## TG 6:0_16:0_18:1

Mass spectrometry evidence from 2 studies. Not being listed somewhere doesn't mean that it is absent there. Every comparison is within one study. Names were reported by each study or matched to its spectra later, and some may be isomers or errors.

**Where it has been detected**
blood (Homo sapiens); 1 study
perigonadal white adipose tissue (Mus musculus); 1 study

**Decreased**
adipocyte-specific HSL knockout vs control, in perigonadal white adipose tissue of adult mice: 2.5× (n=4)